# SGO1 Shugoshin in Saccharomyces cerevisiae [Q08490]

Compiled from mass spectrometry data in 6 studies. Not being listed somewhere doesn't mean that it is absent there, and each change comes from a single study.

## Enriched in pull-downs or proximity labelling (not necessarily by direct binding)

affinity purifications of Sgo1-6His-3Flag from Saccharomyces cerevisiae cells arrested in benomyl vs affinity purifications from Saccharomyces cerevisiae cells arrested in benomyl | Sgo1-6His-3Flag pull-down vs untagged control | 800× (n=3)
anti-FLAG pull-downs of Sgo1-6His-3FLAG from benomyl-arrested Saccharomyces cerevisiae cells vs anti-FLAG pull-downs of untagged Sgo1 from benomyl-arrested Saccharomyces cerevisiae cells | Sgo1-FLAG pull-down vs untagged control | 3000× (n=5)

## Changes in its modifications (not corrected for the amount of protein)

S148 phosphorylation (Q08490): Saccharomyces cerevisiae cells grown in synthetic dextrose complete medium | rapamycin for 1 h vs untreated, in npr1 deletion cells | 1.5× lower (n=3)
S148 phosphorylation (Q08490): Saccharomyces cerevisiae wild-type cells grown in synthetic dextrose complete medium | nitrogen starvation vs exponential growth, wild type | 2.1× lower (n=6)
S162 phosphorylation (Q08490): Saccharomyces cerevisiae wild-type cells grown in synthetic dextrose complete medium | nitrogen starvation vs exponential growth, wild type | 1.7× lower (n=6)
S421 phosphorylation (Q08490): Saccharomyces cerevisiae cells grown in SD medium | heat shock vs exponential growth, both untreated | quantified only in exponential untreated (n=3)
S482 phosphorylation (Q08490): W303 Saccharomyces cerevisiae cells synchronized in G1 with alpha factor and released | nocodazole mitotic arrest (90 min) vs early S-phase (30 min) after release from G1 | 2.4× higher (n=3)
S482 phosphorylation (Q08490): Saccharomyces cerevisiae wild-type cells grown in synthetic dextrose complete medium | nitrogen starvation vs exponential growth, wild type | 1.7× lower (n=6)